A0A5F5XP19 (Ig-like domain-containing protein) in Felis catus

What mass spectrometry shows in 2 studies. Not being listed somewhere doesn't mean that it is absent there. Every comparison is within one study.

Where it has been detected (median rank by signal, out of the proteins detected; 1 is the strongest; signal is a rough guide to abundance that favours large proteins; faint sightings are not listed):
- connective tissue	no. 56 of 1800 (1 study)
- adipose tissue	no. 110 of 350 (1 study)
- urine	no. 130 of 200 (1 study)
- skeletal muscle	no. 650 of 2100 (1 study)